**NAPG (NSF attachment protein gamma) in Macaca fascicularis**

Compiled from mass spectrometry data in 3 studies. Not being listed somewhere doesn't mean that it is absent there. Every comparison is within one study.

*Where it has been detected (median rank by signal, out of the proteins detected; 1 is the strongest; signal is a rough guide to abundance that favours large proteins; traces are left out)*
cerebral cortex | rank 440 of 5300 (1 study)
spinal cord | rank 580 of 5200 (1 study)
liver | rank 3000 of 4300 (1 study)

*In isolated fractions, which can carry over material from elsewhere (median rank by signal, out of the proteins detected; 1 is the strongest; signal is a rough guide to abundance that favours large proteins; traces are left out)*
cerebral cortex, synaptosomes | rank 320 of 7900 (1 study)